Proteome of mouse bone marrow-derived macrophages infected with Candida albicans [1-289 of 9264]

Macrophages were grown from mouse bone marrow with L929-conditioned medium, which supplies the growth factor M-CSF. They were then infected with live Candida albicans yeast (strain SC5314) for 8 hours and lysed whole. Because the fungus was not removed, the lysate holds both host and fungal proteins, and identifications were searched against mouse and C. albicans databases.

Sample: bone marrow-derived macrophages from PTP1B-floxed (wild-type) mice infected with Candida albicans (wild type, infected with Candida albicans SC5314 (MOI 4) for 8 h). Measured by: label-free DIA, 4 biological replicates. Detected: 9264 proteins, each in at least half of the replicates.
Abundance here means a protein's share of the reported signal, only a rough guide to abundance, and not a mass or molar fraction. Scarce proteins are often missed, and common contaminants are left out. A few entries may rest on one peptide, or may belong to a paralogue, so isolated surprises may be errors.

* Actb – Actin, cytoplasmic 1 [P60710] from Mus musculus: 6.9%
* Vim – Vimentin [P20152] from Mus musculus: 1.9%
* Eef1a1 – Elongation factor 1-alpha 1 [P10126] from Mus musculus: 1.5%
* Lcp1 – Plastin-2 [Q61233] from Mus musculus: 1.1%
* Pkm – Pyruvate kinase PKM [P52480] from Mus musculus: 1.1%
* Gapdh – Glyceraldehyde-3-phosphate dehydrogenase [P16858] from Mus musculus: 1%
* Ahnak – E9AHNAK nucleoprotein (desmoyokin) [E9Q616] from Mus musculus: 0.99%
* TDH3 – Glyceraldehyde-3-phosphate dehydrogenase [Q5ADM7] from Candida albicans: 0.95%
* Lgals3 – Galectin-3 [P16110] from Mus musculus: 0.9%
* H2bc7/H2bc9/H2bc4 – Histone H2B type 1-F/J/L [P10853] from Mus musculus: 0.9%
* Prdx1 – Peroxiredoxin-1 [P35700] from Mus musculus: 0.81%
* Hspa8 – Heat shock cognate 71 kDa protein [P63017] from Mus musculus: 0.73%
* Tuba1b – Tubulin alpha-1B chain [P05213] from Mus musculus: 0.72%
* TEF1/TEF2 – Elongation factor 1-alpha 1 [P0CY35] from Candida albicans: 0.7%
* H2ac4/H2ac6/H2ac7/… – Histone H2A type 1-B [C0HKE1] from Mus musculus: 0.67%
* Eno1 – Alpha-enolase [P17182] from Mus musculus: 0.64%
* ENO1 – Enolase 1 [P30575] from Candida albicans: 0.64%
* ADH1 – alcohol dehydrogenase [A0A1D8PP43] from Candida albicans: 0.63%
* H4c1 – Histone H4 [P62806] from Mus musculus: 0.61%
* Flna – Filamin-A [Q8BTM8] from Mus musculus: 0.54%
* Tln1 – Talin-1 [P26039] from Mus musculus: 0.54%
* Tubb4b – Tubulin beta-4B chain [P68372] from Mus musculus: 0.53%
* Ppia – Peptidyl-prolyl cis-trans isomerase A [P17742] from Mus musculus: 0.49%
* Aldoa – Fructose-bisphosphate aldolase A [P05064] from Mus musculus: 0.49%
* Plec – Plectin [Q9QXS1] from Mus musculus: 0.46%
* Eef2 – Elongation factor 2 [P58252] from Mus musculus: 0.45%
* Pfn1 – Profilin-1 [P62962] from Mus musculus: 0.44%
* HHF1 – Histone H4 [Q59VN4] from Candida albicans: 0.44%
* Cfl1 – Cofilin-1 [P18760] from Mus musculus: 0.44%
* Cltc – Clathrin heavy chain 1 [Q68FD5] from Mus musculus: 0.43%
* Anxa2 – Annexin A2 [P07356] from Mus musculus: 0.43%
* Anxa1 – Annexin A1 [P10107] from Mus musculus: 0.41%
* Ctsd – Cathepsin D [P18242] from Mus musculus: 0.41%
* ACT1 – Actin [A0A1D8PFR4] from Candida albicans: 0.4%
* Myh9 – Myosin-9 [Q8VDD5] from Mus musculus: 0.4%
* Lgals1 – Galectin-1 [P16045] from Mus musculus: 0.39%
* Iqgap1 – Ras GTPase-activating-like protein IQGAP1 [Q9JKF1] from Mus musculus: 0.38%
* Anxa5 – Annexin A5 [P48036] from Mus musculus: 0.38%
* Rps27a – Ubiquitin-ribosomal protein eS31 fusion protein [P62983] from Mus musculus: 0.37%
* Ctsb – Cathepsin B [P10605] from Mus musculus: 0.36%
* PDC11 – Pyruvate decarboxylase [P83779] from Candida albicans: 0.36%
* Hspa5 – Endoplasmic reticulum chaperone BiP [P20029] from Mus musculus: 0.35%
* Capg – Macrophage-capping protein [P24452] from Mus musculus: 0.35%
* Hsp90ab1 – Heat shock protein HSP 90-beta [P11499] from Mus musculus: 0.34%
* Pgk1 – Phosphoglycerate kinase 1 [P09411] from Mus musculus: 0.33%
* PGK1 – Phosphoglycerate kinase [P46273] from Candida albicans: 0.31%
* Ldha – L-lactate dehydrogenase A chain [P06151] from Mus musculus: 0.3%
* Pdia3 – Protein disulfide-isomerase A3 [P27773] from Mus musculus: 0.3%
* Gpnmb – Transmembrane glycoprotein NMB [Q99P91] from Mus musculus: 0.3%
* SSA2 – Heat shock protein SSA2 [P46587] from Candida albicans: 0.29%
* EFT2 – Elongation factor 2 [Q5A0M4] from Candida albicans: 0.28%
* Prss1 – Q9Z1Protease, serine 1 (trypsin 1) [Q9Z1R9] from Mus musculus: 0.28%
* Ckb – Creatine kinase B-type [Q04447] from Mus musculus: 0.26%
* Actbl2 – Beta-actin-like protein 2 [Q8BFZ3] from Mus musculus: 0.26%
* Msn – Moesin [P26041] from Mus musculus: 0.26%
* Tkt – Transketolase [P40142] from Mus musculus: 0.26%
* Cap1 – Adenylyl cyclase-associated protein 1 [P40124] from Mus musculus: 0.26%
* Atp5f1b – ATP synthase F(1) complex catalytic subunit beta, mitochondrial [P56480] from Mus musculus: 0.26%
* H3-5/H3-3a – Histone H3.3C [P02301] from Mus musculus: 0.25%
* Calr – Calreticulin [P14211] from Mus musculus: 0.24%
* Cndp2 – Cytosolic non-specific dipeptidase [Q9D1A2] from Mus musculus: 0.23%
* Pgd – 6-phosphogluconate dehydrogenase, decarboxylating [Q9DCD0] from Mus musculus: 0.23%
* PET9 – ADP/ATP translocase [Q5A516] from Candida albicans: 0.22%
* Anpep – Aminopeptidase N [P97449] from Mus musculus: 0.22%
* Fabp5 – Fatty acid-binding protein 5 [Q05816] from Mus musculus: 0.22%
* Arhgdia – Rho GDP-dissociation inhibitor 1 [Q99PT1] from Mus musculus: 0.22%
* CDC19 – Pyruvate kinase [P46614] from Candida albicans: 0.22%
* Dync1h1 – Cytoplasmic dynein 1 heavy chain 1 [Q9JHU4] from Mus musculus: 0.22%
* Slc25a5 – ADP/ATP translocase 2 [P51881] from Mus musculus: 0.21%
* ATP1 – ATP synthase subunit alpha [A0A1D8PDC4] from Candida albicans: 0.21%
* SSB1 – Hsp70 family ATPase [Q5A397] from Candida albicans: 0.21%
* Atp5f1a – ATP synthase F(1) complex subunit alpha, mitochondrial [Q03265] from Mus musculus: 0.21%
* Hsp90b1 – Endoplasmin [P08113] from Mus musculus: 0.21%
* S100a4 – Protein S100-A4 [P07091] from Mus musculus: 0.2%
* Pgam1 – Phosphoglycerate mutase 1 [Q9DBJ1] from Mus musculus: 0.2%
* ATP2 – ATP synthase subunit beta [A0A1D8PKZ9] from Candida albicans: 0.2%
* Gsn – Gelsolin [P13020] from Mus musculus: 0.2%
* H1-3 – Histone H1.3 [P43277] from Mus musculus: 0.2%
* Rnh1 – Ribonuclease inhibitor [Q91VI7] from Mus musculus: 0.19%
* CEF3 – Elongation factor 3 [P25997] from Candida albicans: 0.19%
* Vat1 – Synaptic vesicle membrane protein VAT-1 homolog [Q62465] from Mus musculus: 0.19%
* FBA1 – Fructose-bisphosphate aldolase [Q9URB4] from Candida albicans: 0.19%
* Vcp – Transitional endoplasmic reticulum ATPase [Q01853] from Mus musculus: 0.19%
* Atp6v1a – V-type proton ATPase catalytic subunit A [P50516] from Mus musculus: 0.18%
* Tagln2 – Transgelin-2 [Q9WVA4] from Mus musculus: 0.18%
* Aldh2 – Aldehyde dehydrogenase, mitochondrial [P47738] from Mus musculus: 0.17%
* Gdi2 – Rab GDP dissociation inhibitor beta [Q61598] from Mus musculus: 0.17%
* Dpysl2 – Dihydropyrimidinase-related protein 2 [O08553] from Mus musculus: 0.17%
* Lrp1 – Prolow-density lipoprotein receptor-related protein 1 [Q91ZX7] from Mus musculus: 0.16%
* Lmna – Prelamin-A/C [P48678] from Mus musculus: 0.16%
* Eif4a1 – Eukaryotic initiation factor 4A-I [P60843] from Mus musculus: 0.16%
* Wdr1 – WD repeat-containing protein 1 [O88342] from Mus musculus: 0.16%
* Tpi1 – Triosephosphate isomerase [P17751] from Mus musculus: 0.16%
* ALD5 – Aldehyde dehydrogenase (NAD(P)(+)) [A0A1D8PGT5] from Candida albicans: 0.16%
* GND1 – 6-phosphogluconate dehydrogenase, decarboxylating [A0A1D8PFS4] from Candida albicans: 0.15%
* POR1 – Mitochondrial outer membrane protein porin [P83781] from Candida albicans: 0.15%
* CIT1 – Citrate synthase [A0A1D8PSH3] from Candida albicans: 0.15%
* Atp6v1b2 – V-type proton ATPase subunit B, brain isoform [P62814] from Mus musculus: 0.15%
* HSP90 – Heat shock protein 90 homolog [P46598] from Candida albicans: 0.15%
* Actr3 – Actin-related protein 3 [Q99JY9] from Mus musculus: 0.15%
* Akr1a1 – Aldo-keto reductase family 1 member A1 [Q9JII6] from Mus musculus: 0.14%
* Serpinb6 – Serpin B6 [Q60854] from Mus musculus: 0.14%
* Rab7a – Ras-related protein Rab-7a [P51150] from Mus musculus: 0.14%
* KAR2 – Endoplasmic reticulum chaperone BiP [A0A1D8PG96] from Candida albicans: 0.14%
* Itgam – Integrin alpha-M [P05555] from Mus musculus: 0.14%
* Rack1 – Small ribosomal subunit protein RACK1 [P68040] from Mus musculus: 0.13%
* Coro1a – Coronin-1A [O89053] from Mus musculus: 0.13%
* Anxa4 – Annexin A4 [P97429] from Mus musculus: 0.13%
* G6pdx – Glucose-6-phosphate 1-dehydrogenase X [Q00612] from Mus musculus: 0.13%
* Ywhab – 14-3-3 protein beta/alpha [Q9CQV8] from Mus musculus: 0.13%
* Rps3 – Small ribosomal subunit protein uS3 [P62908] from Mus musculus: 0.13%
* Arpc1b – Actin-related protein 2/3 complex subunit 1B [Q9WV32] from Mus musculus: 0.13%
* ASC1 – Small ribosomal subunit protein RACK1 [P83774] from Candida albicans: 0.13%
* Rdx – Radixin [P26043] from Mus musculus: 0.13%
* TSA1B/TSA1 – Peroxiredoxin TSA1-B [P0CU34] from Candida albicans: 0.13%
* Nme2 – Nucleoside diphosphate kinase B [Q01768] from Mus musculus: 0.13%
* Gpi – Glucose-6-phosphate isomerase [P06745] from Mus musculus: 0.12%
* Taldo1 – Transaldolase [Q93092] from Mus musculus: 0.12%
* Hnrnpa2b1 – Heterogeneous nuclear ribonucleoproteins A2/B1 [O88569] from Mus musculus: 0.12%
* RPL4B – Large ribosomal subunit protein uL4 [A0A1D8PFV1] from Candida albicans: 0.12%
* P4hb – Protein disulfide-isomerase [P09103] from Mus musculus: 0.12%
* Itgb2 – Integrin beta-2 [P11835] from Mus musculus: 0.12%
* Gnai2 – Guanine nucleotide-binding protein G(i) subunit alpha-2 [P08752] from Mus musculus: 0.12%
* RPS42 – Small ribosomal subunit protein eS4 [A0A1D8PCI6] from Candida albicans: 0.12%
* Esd – S-formylglutathione hydrolase [Q9R0P3] from Mus musculus: 0.12%
* RPS1 – Small ribosomal subunit protein eS1 [P40910] from Candida albicans: 0.11%
* RPS3 – Small ribosomal subunit protein uS3 [A0A1D8PSV5] from Candida albicans: 0.11%
* Actn1 – Alpha-actinin-1 [Q7TPR4] from Mus musculus: 0.11%
* Cotl1 – Coactosin-like protein [Q9CQI6] from Mus musculus: 0.11%
* Actr2 – Actin-related protein 2 [P61161] from Mus musculus: 0.11%
* Ywhaz – 14-3-3 protein zeta/delta [P63101] from Mus musculus: 0.11%
* Clic1 – Chloride intracellular channel protein 1 [Q9Z1Q5] from Mus musculus: 0.11%
* Tpm3 – Tropomyosin alpha-3 chain [P21107] from Mus musculus: 0.11%
* RPP0 – 60S acidic ribosomal protein P0 [A0A1D8PQS0] from Candida albicans: 0.11%
* GPM1 – Phosphoglycerate mutase [P82612] from Candida albicans: 0.11%
* Mrc1 – Macrophage mannose receptor 1 [Q61830] from Mus musculus: 0.11%
* Arpc2 – Actin-related protein 2/3 complex subunit 2 [Q9CVB6] from Mus musculus: 0.1%
* MET6 – 5-methyltetrahydropteroyltriglutamate--homocysteine methyltransferase [P82610] from Candida albicans: 0.1%
* Uba1 – Ubiquitin-like modifier-activating enzyme 1 [Q02053] from Mus musculus: 0.1%
* Esyt1 – Extended synaptotagmin-1 [Q3U7R1] from Mus musculus: 0.1%
* Tubb5 – Tubulin beta-5 chain [P99024] from Mus musculus: 0.1%
* Actg1 – Actin, cytoplasmic 2 [P63260] from Mus musculus: 0.099%
* Hspd1 – 60 kDa heat shock protein, mitochondrial [P63038] from Mus musculus: 0.097%
* Glud1 – Glutamate dehydrogenase 1, mitochondrial [P26443] from Mus musculus: 0.097%
* Vwa5a – von Willebrand factor A domain-containing protein 5A [Q99KC8] from Mus musculus: 0.097%
* Hk3 – Hexokinase-3 [Q3TRM8] from Mus musculus: 0.097%
* RPS7A – Small ribosomal subunit protein eS7 [Q5AJ93] from Candida albicans: 0.097%
* Fasn – Fatty acid synthase [P19096] from Mus musculus: 0.096%
* Gusb – Beta-glucuronidase [P12265] from Mus musculus: 0.095%
* Ran – GTP-binding nuclear protein Ran [P62827] from Mus musculus: 0.095%
* Arf1 – ADP-ribosylation factor 1 [P84078] from Mus musculus: 0.095%
* CSH1 – Csh1p [Q59QH2] from Candida albicans: 0.094%
* Idh1 – Isocitrate dehydrogenase [NADP] cytoplasmic [O88844] from Mus musculus: 0.094%
* MLS1 – Malate synthase [Q5APD2] from Candida albicans: 0.093%
* Mdh2 – Malate dehydrogenase, mitochondrial [P08249] from Mus musculus: 0.092%
* Hnrnpk – Heterogeneous nuclear ribonucleoprotein K [P61979] from Mus musculus: 0.092%
* HSP60 – Heat shock protein 60, mitochondrial [O74261] from Candida albicans: 0.092%
* ACO1 – Aconitate hydratase, mitochondrial [P82611] from Candida albicans: 0.091%
* Hsp90aa1 – Heat shock protein HSP 90-alpha [P07901] from Mus musculus: 0.091%
* Anxa6 – Annexin A6 [P14824] from Mus musculus: 0.091%
* Rps4x – Small ribosomal subunit protein eS4 [P62702] from Mus musculus: 0.091%
* ICL1 – Isocitrate lyase [Q59RB8] from Candida albicans: 0.091%
* SSC1 – Heat shock protein SSC1, mitochondrial [P83784] from Candida albicans: 0.09%
* Ftl1 – Ferritin light chain 1 [P29391] from Mus musculus: 0.09%
* MDH1-1 – Malate dehydrogenase [Q5AMP4] from Candida albicans: 0.09%
* Rac1 – Ras-related C3 botulinum toxin substrate 1 [P63001] from Mus musculus: 0.09%
* Rtn4 – Reticulon-4 [Q99P72] from Mus musculus: 0.089%
* Efhd2 – EF-hand domain-containing protein D2 [Q9D8Y0] from Mus musculus: 0.088%
* RPS0 – Small ribosomal subunit protein uS2 [O42817] from Candida albicans: 0.088%
* Fermt3 – Fermitin family homolog 3 [Q8K1B8] from Mus musculus: 0.088%
* Tubb2a – Tubulin beta-2A chain [Q7TMM9] from Mus musculus: 0.085%
* HXK2 – Hexokinase-2 [P83776] from Candida albicans: 0.085%
* Hnrnpu – Heterogeneous nuclear ribonucleoprotein U [Q8VEK3] from Mus musculus: 0.084%
* TAL1 – Transaldolase [Q5A017] from Candida albicans: 0.083%
* RPS18 – Small ribosomal subunit protein uS13 [A0A1D8PQQ5] from Candida albicans: 0.083%
* RPL8B – Large ribosomal subunit protein eL8B [Q5ANA1] from Candida albicans: 0.082%
* Ptpn6 – Tyrosine-protein phosphatase non-receptor type 6 [P29351] from Mus musculus: 0.082%
* TPI1 – Triosephosphate isomerase [Q9P940] from Candida albicans: 0.081%
* Rpl4 – Large ribosomal subunit protein uL4 [Q9D8E6] from Mus musculus: 0.081%
* Eef1g – Elongation factor 1-gamma [Q9D8N0] from Mus musculus: 0.081%
* Vdac2 – Non-selective voltage-gated ion channel VDAC2 [Q60930] from Mus musculus: 0.08%
* Ctss – Cathepsin S [O70370] from Mus musculus: 0.08%
* TIF1 – ATP-dependent RNA helicase eIF4A [P87206] from Candida albicans: 0.08%
* Cstb – Cystatin-B [Q62426] from Mus musculus: 0.08%
* FAS1 – Fatty acid synthase subunit beta [Q5A4W7] from Candida albicans: 0.08%
* RPS5 – Small ribosomal subunit protein uS7 [Q5AG43] from Candida albicans: 0.08%
* RPL3 – Large ribosomal subunit protein uL3 [Q59LS1] from Candida albicans: 0.08%
* Ywhae – 14-3-3 protein epsilon [P62259] from Mus musculus: 0.079%
* Sh3bgrl3 – SH3 domain-binding glutamic acid-rich-like protein 3 [Q91VW3] from Mus musculus: 0.077%
* RPL7A – Large ribosomal subunit protein uL30 [A0A1D8PDL6] from Candida albicans: 0.077%
* Cd68 – Macrosialin [P31996] from Mus musculus: 0.077%
* H1-5 – Histone H1.5 [P43276] from Mus musculus: 0.076%
* RPL13 – Large ribosomal subunit protein eL13 [O59931] from Candida albicans: 0.076%
* Cs – Citrate synthase, mitochondrial [Q9CZU6] from Mus musculus: 0.075%
* Uap1l1 – UDP-N-acetylhexosamine pyrophosphorylase-like protein 1 [Q3TW96] from Mus musculus: 0.075%
* Capzb – F-actin-capping protein subunit beta [P47757] from Mus musculus: 0.075%
* RPL6 – Large ribosomal subunit protein eL6 [A0A1D8PCX8] from Candida albicans: 0.075%
* Fth1 – Ferritin heavy chain [P09528] from Mus musculus: 0.075%
* Pnp – Purine nucleoside phosphorylase [P23492] from Mus musculus: 0.074%
* Trappc12 – Trafficking protein particle complex subunit 12 [Q8K2L8] from Mus musculus: 0.074%
* Rps3a – Small ribosomal subunit protein eS1 [P97351] from Mus musculus: 0.074%
* ACH1 – Acetyl-CoA hydrolase [P83773] from Candida albicans: 0.074%
* Arhgdib – Rho GDP-dissociation inhibitor 2 [Q61599] from Mus musculus: 0.073%
* Hnrnpa3 – Heterogeneous nuclear ribonucleoprotein A3 [Q8BG05] from Mus musculus: 0.073%
* Actn4 – Alpha-actinin-4 [P57780] from Mus musculus: 0.072%
* Ehd4 – EH domain-containing protein 4 [Q9EQP2] from Mus musculus: 0.072%
* RPS8A – Small ribosomal subunit protein eS8 [Q59T44] from Candida albicans: 0.072%
* Canx – Calnexin [P35564] from Mus musculus: 0.071%
* RPL12 – Large ribosomal subunit protein uL11 [Q5AJF7] from Candida albicans: 0.071%
* Eif5a – Eukaryotic translation initiation factor 5A-1 [P63242] from Mus musculus: 0.071%
* Rpl6 – Large ribosomal subunit protein eL6 [P47911] from Mus musculus: 0.071%
* Por – NADPH--cytochrome P450 reductase [P37040] from Mus musculus: 0.071%
* Ywhah – 14-3-3 protein eta [P68510] from Mus musculus: 0.07%
* Rps8 – Small ribosomal subunit protein eS8 [P62242] from Mus musculus: 0.07%
* Rpl3 – Large ribosomal subunit protein uL3 [P27659] from Mus musculus: 0.07%
* Ncl – Nucleolin [P09405] from Mus musculus: 0.07%
* Hmox1 – Heme oxygenase 1 [P14901] from Mus musculus: 0.07%
* PCK1 – Phosphoenolpyruvate carboxykinase (ATP) [A0A1D8PRM7] from Candida albicans: 0.069%
* Rpsa – Small ribosomal subunit protein uS2 [P14206] from Mus musculus: 0.069%
* RPL20B – Large ribosomal subunit protein eL20 [A0A1D8PLC9] from Candida albicans: 0.069%
* PGI1 – Glucose-6-phosphate isomerase [P83780] from Candida albicans: 0.069%
* Rps13 – Small ribosomal subunit protein uS15 [P62301] from Mus musculus: 0.068%
* Rhoc – Rho-related GTP-binding protein RhoC [Q62159] from Mus musculus: 0.068%
* Cct3 – T-complex protein 1 subunit gamma [P80318] from Mus musculus: 0.068%
* RPS16A – Small ribosomal subunit protein uS9 [A0A1D8PCW6] from Candida albicans: 0.068%
* YNK1 – Nucleoside diphosphate kinase [Q5AG68] from Candida albicans: 0.068%
* RPS6A – Small ribosomal subunit protein eS6 [A0A1D8PL99] from Candida albicans: 0.068%
* FDH1 – Formate dehydrogenase [Q59QN6] from Candida albicans: 0.067%
* Rnf213 – E3 ubiquitin-protein ligase RNF213 [E9Q555] from Mus musculus: 0.067%
* Slc25a3 – Solute carrier family 25 member 3 [Q8VEM8] from Mus musculus: 0.067%
* Rps2 – Small ribosomal subunit protein uS5 [P25444] from Mus musculus: 0.066%
* HSP70 – Heat shock protein HSP70 [P41797] from Candida albicans: 0.066%
* Snx2 – Sorting nexin-2 [Q9CWK8] from Mus musculus: 0.066%
* Hspa9 – Stress-70 protein, mitochondrial [P38647] from Mus musculus: 0.065%
* Rpl7 – Large ribosomal subunit protein uL30 [P14148] from Mus musculus: 0.065%
* Rplp0 – Large ribosomal subunit protein uL10 [P14869] from Mus musculus: 0.065%
* RPS21 – Small ribosomal subunit protein uS5 [Q5A900] from Candida albicans: 0.065%
* Lasp1 – LIM and SH3 domain protein 1 [Q61792] from Mus musculus: 0.065%
* CYP1 – Peptidyl-prolyl cis-trans isomerase [P22011] from Candida albicans: 0.065%
* RPS14B – Small ribosomal subunit protein uS11 [A0A1D8PDT3] from Candida albicans: 0.064%
* ADH2 – Alcohol dehydrogenase 2 [O94038] from Candida albicans: 0.064%
* Tgm2 – Protein-glutamine gamma-glutamyltransferase 2 [P21981] from Mus musculus: 0.063%
* FAS2 – Fatty acid synthase subunit alpha [A0A1D8PK65] from Candida albicans: 0.063%
* Rpl12 – Large ribosomal subunit protein uL11 [P35979] from Mus musculus: 0.063%
* Cct2 – T-complex protein 1 subunit beta [P80314] from Mus musculus: 0.062%
* Dab2 – Disabled homolog 2 [P98078] from Mus musculus: 0.062%
* RPL14 – Large ribosomal subunit protein eL14 [A0A1D8PFL9] from Candida albicans: 0.062%
* RCT1 – Rct1p [A0A1D8PKD1] from Candida albicans: 0.062%
* Rps9 – Small ribosomal subunit protein uS4 [Q6ZWN5] from Mus musculus: 0.062%
* Niban2 – Protein Niban 2 [Q8R1F1] from Mus musculus: 0.062%
* Gnb2 – Guanine nucleotide-binding protein G(I)/G(S)/G(T) subunit beta-2 [P62880] from Mus musculus: 0.062%
* Arpc4 – Actin-related protein 2/3 complex subunit 4 [P59999] from Mus musculus: 0.061%
* Cat – Catalase [P24270] from Mus musculus: 0.061%
* Lamp1 – Lysosome-associated membrane glycoprotein 1 [P11438] from Mus musculus: 0.061%
* Mvp – Major vault protein [Q9EQK5] from Mus musculus: 0.061%
* Eif3a – Eukaryotic translation initiation factor 3 subunit A [P23116] from Mus musculus: 0.06%
* RPS20 – Small ribosomal subunit protein uS10 [Q5A389] from Candida albicans: 0.06%
* EFB1 – Translation elongation factor 1 subunit beta [A0A1D8PM35] from Candida albicans: 0.06%
* Aldh9a1 – 4-trimethylaminobutyraldehyde dehydrogenase [Q9JLJ2] from Mus musculus: 0.06%
* Txn – Thioredoxin [P10639] from Mus musculus: 0.06%
* RPS9B – Small ribosomal subunit protein uS4 [A0A1D8PGY8] from Candida albicans: 0.06%
* Rpl7a – Large ribosomal subunit protein eL8 [P12970] from Mus musculus: 0.06%
* Blvrb – Flavin reductase (NADPH) [Q923D2] from Mus musculus: 0.06%
* Cct8 – T-complex protein 1 subunit theta [P42932] from Mus musculus: 0.059%
* Vps35 – Vacuolar protein sorting-associated protein 35 [Q9EQH3] from Mus musculus: 0.059%
* Tcp1 – T-complex protein 1 subunit alpha [P11983] from Mus musculus: 0.059%
* Hspa4 – Heat shock 70 kDa protein 4 [Q61316] from Mus musculus: 0.059%
* RPL18 – Large ribosomal subunit protein eL18 [A0A1D8PK43] from Candida albicans: 0.059%
* Ctsz – Cathepsin Z [Q9WUU7] from Mus musculus: 0.059%
* Capn2 – Calpain-2 catalytic subunit [O08529] from Mus musculus: 0.059%
* orf19.4149.1 – Small ribosomal subunit protein uS17 [A0A1D8PN83] from Candida albicans: 0.058%
* RPS19A – Small ribosomal subunit protein eS19 [A0A1D8PK61] from Candida albicans: 0.058%
* Npm1 – Nucleophosmin [Q61937] from Mus musculus: 0.058%
* RPL10A – Large ribosomal subunit protein uL1 [Q9UVJ4] from Candida albicans: 0.058%
* Mdh1 – Malate dehydrogenase, cytoplasmic [P14152] from Mus musculus: 0.058%
* Pcbp1 – Poly(rC)-binding protein 1 [P60335] from Mus musculus: 0.057%
* Snx5 – Sorting nexin-5 [Q9D8U8] from Mus musculus: 0.057%
* Cct4 – T-complex protein 1 subunit delta [P80315] from Mus musculus: 0.057%
* Rab14 – Ras-related protein Rab-14 [Q91V41] from Mus musculus: 0.057%
* Prdx2 – Peroxiredoxin-2 [Q61171] from Mus musculus: 0.057%
* TKL1 – Transketolase [Q5A750] from Candida albicans: 0.057%
* Akr1b1 – Aldo-keto reductase family 1 member B1 [P45376] from Mus musculus: 0.056%
* RPL2 – Large ribosomal subunit protein uL2 [A0A1D8PF08] from Candida albicans: 0.056%
* Coro1c – Coronin-1C [Q9WUM4] from Mus musculus: 0.056%
* ILV5 – Ketol-acid reductoisomerase, mitochondrial [A0A1D8PPG7] from Candida albicans: 0.056%
* IPP1 – Inorganic pyrophosphatase [P83777] from Candida albicans: 0.055%
* Rpn1 – Dolichyl-diphosphooligosaccharide--protein glycosyltransferase subunit 1 [Q91YQ5] from Mus musculus: 0.055%
* Snd1 – Staphylococcal nuclease domain-containing protein 1 [Q78PY7] from Mus musculus: 0.055%
* Rps7 – Small ribosomal subunit protein eS7 [P62082] from Mus musculus: 0.055%

Mouse cytoskeletal, glycolytic and lysosomal proteins dominate, as expected for macrophages, alongside the macrophage markers plastin-2, galectin-3, Capg and Gpnmb. Many fungal proteins rank high as well, chiefly glycolytic and fermentative enzymes (TDH3, ENO1, ADH1, PDC11, PGK1), translation elongation factor TEF1/TEF2, actin and histone H4. These come from internalised or adherent yeast, so the list describes infected cultures and not macrophages alone.